Plec, Plectin in Mus musculus [Q9QXS1] (entries 1 to 248 of 744)

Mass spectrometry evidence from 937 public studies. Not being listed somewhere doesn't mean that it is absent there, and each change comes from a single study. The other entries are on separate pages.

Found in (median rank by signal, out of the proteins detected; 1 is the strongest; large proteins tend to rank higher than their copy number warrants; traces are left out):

• B16-F10 cells | rank 1 of 7400 (1 study)
• MH22a cells | rank 1 of 6300 (1 study)
• LLC cells | rank 2 of 5500 (1 study)
• skin fibroblasts | rank 2 of 5400 (1 study)
• KP-1 cells | rank 2 of 3600 (1 study)
• colon epithelium (Mus musculus with Citrobacter rodentium) | rank 3 of 6300 (1 study)
• muscle satellite cells | rank 2 of 2700 (1 study)
• kidney medullary cells | rank 3 of 4200 (1 study)
• NSC-34 cells | rank 5 of 6300 (1 study)
• TtT/GF cells | rank 3 of 2000 (1 study)
• fibroblasts | rank 6 of 6400 (2 studies, 2 to 10)
• alveolar type 2 cells | rank 5 of 3700 (1 study)
• cardiac endothelial cells | rank 4 of 2100 (1 study)
• diaphragm | rank 7 of 6100 (1 study)
• N9 microglia | rank 8 of 6300 (1 study)
• J774A.1 macrophages | rank 1 of 98 (1 study)
• ML-1 cells | rank 9 of 7000 (1 study)
• E0771 cells | rank 9 of 6000 (1 study)
• activated CD4+ T cells | rank 8 of 4600 (2 studies, 7 to 10)
• B16 cells | rank 10 of 5600 (1 study)
• osteoclasts | rank 8 of 3400 (1 study)
• MC3T3 cells | rank 3 of 480 (1 study)
• hepatocellular carcinoma tumor | rank 5 of 1100 (1 study)
• CLU177 cells | rank 11 of 4100 (1 study)
• colon epithelial cells | rank 13 of 4700 (5 studies, 5 to 68)
• induced regulatory T cells | rank 12 of 3800 (1 study)
• CT26 cells | rank 9 of 2100 (1 study)
• NCU10K cells | rank 12 of 3600 (1 study)
• preosteoclasts | rank 17 of 5600 (1 study)
• NIH-3T3 cells | rank 15 of 4300 (9 studies, middle half 5 to 55)
• dorsal root ganglion macrophages | rank 10 of 1900 (1 study)
• peritoneal mast cells | rank 17 of 4700 (1 study)
• lung tumor-derived cells | rank 11 of 1800 (1 study)
• embryo head | rank 23 of 7400 (1 study)
• lung fibroblasts | rank 23 of 7100 (1 study)
• KPK cells | rank 17 of 3700 (1 study)
• pulmonary artery smooth muscle cells | rank 14 of 2200 (1 study)
• type II pneumocytes | rank 12 of 1600 (1 study)
• lens fiber cells | rank 15 of 2300 (1 study)
• proximal colon | rank 25 of 5900 (1 study)
• pericytes | rank 24 of 5000 (1 study)
• iKras PDAC cells | rank 25 of 5100 (1 study)
• prefrontal cortex | rank 26 of 5600 (4 studies, 4 to 48)
• distal colon | rank 31 of 6000 (1 study)
• blood basophils | rank 26 of 3700 (1 study)
• glomerular endothelial cells | rank 28 of 4000 (1 study)
• Th2 cells | rank 38 of 7200 (2 studies, 19 to 57)
• muscle | rank 27 of 3500 (3 studies, 19 to 49)
• cortical astrocytes | rank 28 of 3900 (2 studies, 1 to 56)
• bEnd.3 cells | rank 36 of 5300 (2 studies, 1 to 71)
• lung endothelial cells | rank 15 of 900 (1 study)
• lymph node fibroblastic reticular cells | rank 27 of 2800 (1 study)
• submandibular gland | rank 32 of 3900 (1 study)
• trachea | rank 19 of 1300 (1 study)
• AML cells | rank 40 of 5600 (1 study)
• bone marrow monocytes | rank 36 of 4100 (1 study)
• periodontal ligament | rank 13 of 500 (1 study)
• back skin | rank 36 of 3600 (1 study)
• glomeruli | rank 60 of 9700 (1 study)
• liver sinusoidal endothelial cells | rank 51 of 6500 (1 study)
• Y1 cells | rank 39 of 3400 (1 study)
• ventral tegmental area | rank 39 of 3200 (1 study)
• gastric epithelial cells | rank 46 of 4400 (1 study)
• forepaw | rank 42 of 3500 (1 study)
• lens | rank 40 of 3100 (2 studies, 25 to 54)
• C2C12 cells | rank 67 of 7200 (1 study)
• EpH4 cells | rank 34 of 1800 (1 study)
• rectus femoris muscle | rank 42 of 2700 (1 study)
• sublingual gland | rank 52 of 3900 (1 study)
• podocytes | rank 62 of 5500 (2 studies, 49 to 75)
• peritoneal exudate cells | rank 60 of 4700 (1 study)
• colon (Mus musculus with Citrobacter rodentium) | rank 60 of 4700 (1 study)
• naive CD4+ T cells | rank 52 of 3500 (4 studies, 11 to 360)
• cecum | rank 58 of 4200 (1 study)
• colon enterocytes | rank 35 of 1500 (1 study)
• Renca cells | rank 28 of 920 (1 study)
• RAW264.7 cells | rank 65 of 4900 (5 studies, 24 to 420)
• ear dermis | rank 42 of 2000 (1 study)
• lymph node T cells | rank 87 of 7000 (1 study)
• J774A.1 cells (Mus musculus with Mycobacterium smegmatis) | rank 22 of 430 (1 study)
• cortical thymic epithelial cells | rank 58 of 2900 (1 study)
• tenocytes | rank 88 of 6200 (1 study)
• colonic mucus | rank 44 of 1500 (1 study)
• back skin dermis | rank 50 of 1900 (1 study)
• triceps brachii muscle | rank 54 of 2000 (1 study)
• quadriceps muscle | rank 68 of 3100 (3 studies, 15 to 510)
• RAW264.7 cells (Mus musculus with Streptococcus suis) | rank 65 of 2800 (1 study)
• cytotoxic T cells | rank 100 of 6600 (5 studies, 57 to 120)
• medial prefrontal cortex | rank 64 of 2400 (1 study)
• cortical cultures | rank 90 of 4200 (1 study)
• suprachiasmatic nucleus | rank 54 of 1500 (1 study)
• colon absorptive progenitor cells | rank 57 of 1600 (1 study)
• cortico-hippocampal neurons | rank 87 of 3800 (1 study)
• colon | rank 82 of 3300 (12 studies, middle half 65 to 220)
• lung neutrophils | rank 90 of 4000 (2 studies, 52 to 130)
• cortical projection neurons | rank 54 of 1400 (1 study)
• mesangial cells | rank 86 of 3500 (1 study)
• skeletal muscle fibers | rank 57 of 1500 (3 studies, 33 to 64)
• cornea (Mus musculus with Homo sapiens) | rank 43 of 830 (1 study)
• plantaris muscle | rank 26 of 300 (1 study)
• colon secretory progenitor cells | rank 51 of 1100 (1 study)
• tendon | rank 74 of 2300 (3 studies, 37 to 140)
• MPC3 cells | rank 81 of 2500 (1 study)
• LM3 cells | rank 130 of 5800 (1 study)
• bone marrow-derived dendritic cells (Mus musculus with Murine coronavirus) | rank 87 of 2600 (1 study)
• mIMCD-3 cells | rank 120 of 5100 (2 studies, 8 to 240)
• skeletal muscle endothelial cells | rank 50 of 810 (1 study)
• AML12 cells | rank 120 of 4100 (3 studies, 13 to 260)
• primary myoblasts | rank 130 of 5000 (2 studies, 6 to 260)
• heart endothelial cells | rank 55 of 820 (1 study)
• muscle-tendon junction | rank 110 of 3400 (1 study)
• nucleus pulposus | rank 130 of 4300 (1 study)
• cerebral cortex | rank 140 of 4800 (14 studies, middle half 46 to 400)
• lung adenocarcinoma cells | rank 150 of 5500 (1 study)
• spleen T cells | rank 120 of 3300 (1 study)
• bone marrow neutrophils | rank 130 of 3700 (4 studies, 78 to 350)
• ileum (Mus musculus with Schistosoma mansoni) | rank 68 of 1100 (1 study)
• Ba/F3 cells | rank 150 of 4900 (3 studies, 110 to 340)
• skeletal muscle | rank 120 of 3300 (15 studies, middle half 30 to 200)
• lung | rank 150 of 5000 (20 studies, middle half 28 to 270)
• lung tumor | rank 150 of 5000 (2 studies, 9 to 300)
• sciatic nerve | rank 170 of 6400 (5 studies, 11 to 240)
• cornea | rank 70 of 1000 (2 studies, 41 to 98)
• hepatoma cells | rank 200 of 8600 (1 study)
• C2C12 myotubes | rank 130 of 3700 (4 studies, 40 to 250)
• preMegE bone marrow progenitors | rank 140 of 4200 (1 study)
• kidney glomerulus | rank 210 of 8800 (1 study)
• T-cell blasts | rank 140 of 4100 (1 study)
• intestinal epithelial cells | rank 190 of 7300 (1 study)
• B cells | rank 180 of 6000 (3 studies, 140 to 370)
• colon tuft cells | rank 66 of 830 (1 study)
• embryonic fibroblasts | rank 160 of 4800 (26 studies, middle half 13 to 240)
• forebrain | rank 160 of 4700 (2 studies, 3 to 320)
• cortex | rank 110 of 2100 (4 studies, 51 to 1100)
• liver endothelial cells | rank 160 of 4100 (1 study)
• J774A.1 cells | rank 140 of 3200 (2 studies, 13 to 270)
• calvarial osteoblasts | rank 170 of 4800 (1 study)
• dorsal root ganglion | rank 220 of 7900 (3 studies, 8 to 320)
• intestinal smooth muscle | rank 79 of 960 (1 study)
• thalamus | rank 190 of 5200 (2 studies, 9 to 360)
• hippocampal slice culture | rank 110 of 1800 (1 study)
• colon crypt stem cells | rank 100 of 1600 (1 study)
• blood progenitor cells | rank 240 of 8300 (1 study)
• abscess interface (Mus musculus with Staphylococcus aureus) | rank 120 of 2200 (1 study)
• Hepa 1-6 cells | rank 230 of 7800 (1 study)
• macrophages | rank 200 of 5500 (2 studies, 100 to 300)
• skin | rank 140 of 2600 (4 studies, 27 to 380)
• heart left ventricle | rank 130 of 2200 (7 studies, 14 to 340)
• brain | rank 200 of 5000 (45 studies, middle half 46 to 590)
• cortical cultures (Mus musculus with Human alphaherpesvirus 1) | rank 180 of 4100 (1 study)
• reprogrammed hepatocytes | rank 170 of 3800 (1 study)
• cecal submucosal edema | rank 130 of 2100 (1 study)
• bone marrow inflammatory monocytes | rank 230 of 6700 (1 study)
• MEF cells | rank 210 of 5100 (1 study)
• naive CD8+ T cells | rank 210 of 4700 (2 studies, 140 to 280)
• paw skin | rank 250 of 6900 (2 studies, 250 to 260)
• kidney abscess (Mus musculus with Staphylococcus aureus) | rank 140 of 2100 (1 study)
• humerus | rank 48 of 240 (1 study)
• immortalized macrophages | rank 180 of 3400 (2 studies, 32 to 330)
• Pfa1 cells | rank 200 of 4100 (1 study)
• activated splenocytes | rank 220 of 5000 (1 study)
• brain endothelial cells | rank 170 of 3100 (7 studies, 12 to 640)
• soleus muscle | rank 180 of 3500 (8 studies, middle half 110 to 200)
• intestinal organoids | rank 210 of 4600 (3 studies, 71 to 230)
• cortical GFP-negative cells | rank 200 of 3900 (2 studies, 57 to 340)
• gastrocnemius muscle | rank 160 of 2300 (8 studies, middle half 130 to 190)
• heart | rank 200 of 3400 (34 studies, middle half 49 to 400)
• intestinal villus | rank 110 of 1000 (1 study)
• large intestine | rank 290 of 7300 (1 study)
• mast cells | rank 280 of 6600 (1 study)
• tibialis anterior muscle | rank 160 of 1900 (4 studies, 49 to 180)
• bone marrow-derived macrophages | rank 220 of 3600 (13 studies, middle half 15 to 280)
• hippocampus | rank 250 of 4100 (43 studies, middle half 67 to 670)
• urinary catheter (Mus musculus with Enterococcus faecalis) | rank 45 of 140 (1 study)
• mixed forebrain culture | rank 220 of 3300 (1 study)
• cardiomyocytes | rank 160 of 1600 (4 studies, 51 to 540)
• left atrium | rank 290 of 5300 (2 studies, 180 to 400)
• Th17 cells | rank 270 of 4600 (2 studies, 7 to 540)
• stomach | rank 360 of 7700 (3 studies, 320 to 530)
• MIN6 cells | rank 380 of 8300 (1 study)
• ileum | rank 160 of 1600 (3 studies, 31 to 170)
• intestinal crypts | rank 260 of 3800 (2 studies, 230 to 280)
• right atrium | rank 310 of 5500 (2 studies, 170 to 450)
• lineage-negative bone marrow cells | rank 270 of 4000 (1 study)
• cochlea | rank 150 of 1300 (1 study)
• superior mesenteric artery | rank 210 of 2400 (1 study)
• T cells | rank 310 of 5100 (4 studies, 36 to 730)
• small intestine epithelium | rank 290 of 4200 (2 studies, 210 to 370)
• monocytic MDSCs | rank 190 of 1900 (1 study)
• mammary xenograft tumor (Homo sapiens with Mus musculus) | rank 410 of 8100 (1 study)
• hematopoietic stem cells | rank 320 of 4900 (2 studies, 98 to 540)
• left ventricle | rank 330 of 4700 (6 studies, 19 to 750)
• right ventricle | rank 330 of 4800 (4 studies, 260 to 820)
• Hoxb8-derived macrophages | rank 350 of 5100 (2 studies, 300 to 390)
• Pfa1 embryonic fibroblasts | rank 210 of 1900 (1 study)
• circle of Willis | rank 310 of 4000 (1 study)
• spinal cord | rank 280 of 3300 (6 studies, 49 to 850)
• preCFU-E bone marrow progenitors | rank 330 of 4400 (1 study)
• testis | rank 370 of 5500 (8 studies, middle half 200 to 830)
• thoracic aorta | rank 330 of 4400 (2 studies, 160 to 500)
• aorta | rank 300 of 3600 (5 studies, 140 to 760)
• immortalized bone marrow-derived macrophages | rank 340 of 4400 (5 studies, 28 to 1400)
• pancreatic cancer cells | rank 440 of 7100 (1 study)
• RIL-175 cells | rank 230 of 1900 (1 study)
• CGR8 cells | rank 420 of 6000 (1 study)
• spinal cord macrophages | rank 500 of 8400 (1 study)
• aortic root | rank 270 of 2400 (1 study)
• bone marrow-derived dendritic cells | rank 300 of 2900 (2 studies, 68 to 530)
• striatum | rank 390 of 4700 (11 studies, middle half 170 to 670)
• small intestine | rank 410 of 5200 (3 studies, 230 to 680)
• spermatogonia | rank 440 of 5900 (2 studies, 410 to 470)
• glomerulus | rank 380 of 4200 (5 studies, 92 to 700)
• 3T3-L1 adipocytes | rank 320 of 3000 (1 study)
• small cell lung cancer cells | rank 440 of 5700 (1 study)
• heart infarct border zone | rank 320 of 2900 (1 study)
• lacrimal gland | rank 220 of 1500 (1 study)
• spinal cord neural stem cells | rank 440 of 5400 (1 study)
• frontal cortex | rank 440 of 5400 (2 studies, 290 to 590)
• jejunum | rank 410 of 4500 (4 studies, 6 to 770)
• motor cortex | rank 280 of 2100 (1 study)
• muscle stem cells | rank 470 of 5900 (2 studies, 110 to 830)
• spleen B cells | rank 480 of 5900 (2 studies, 290 to 680)
• CD4+ T cells | rank 500 of 6100 (9 studies, middle half 160 to 890)
• posterior presomitic mesoderm | rank 550 of 7400 (1 study)
• somites | rank 560 of 7500 (1 study)
• neocortex | rank 470 of 5100 (1 study)
• pancreatic ductal adenocarcinoma xenograft (Homo sapiens with Mus musculus) | rank 350 of 2800 (1 study)
• kidney (Mus musculus with Mouse kidney parvovirus) | rank 310 of 2100 (1 study)
• activated B cells | rank 600 of 7800 (2 studies, 540 to 660)
• anterior presomitic mesoderm | rank 590 of 7500 (1 study)
• ovary | rank 580 of 6900 (2 studies, 61 to 1100)
• astrocytes | rank 570 of 6800 (2 studies, 150 to 1000)
• mammary tumor cells | rank 380 of 2800 (2 studies, 18 to 750)
• subcutaneous adipose tissue | rank 570 of 6200 (2 studies, 260 to 890)
• bone marrow-derived macrophages (Mus musculus with Mycobacterium avium) | rank 340 of 2100 (1 study)
• gastruloids | rank 520 of 5000 (1 study)
• Hoxb8-FL cells | rank 390 of 2600 (1 study)
• middle cerebral artery | rank 250 of 1100 (1 study)
• intestine | rank 590 of 6000 (4 studies, 4 to 1000)
• ventral mesencephalon | rank 300 of 1500 (1 study)
• aortic arch | rank 340 of 1900 (2 studies, 15 to 670)
• tail tendon | rank 380 of 2300 (1 study)
• dentate gyrus | rank 490 of 3800 (2 studies, 290 to 680)
• cerebral microvessels | rank 380 of 2300 (1 study)
• visceral adipose tissue | rank 640 of 6300 (2 studies, 490 to 780)
• feces (microbial community with Mus musculus) | rank 140 of 310 (1 study)
• CD8+ T cells | rank 650 of 6500 (15 studies, middle half 240 to 1100)
• γδT17 cells | rank 630 of 6100 (1 study)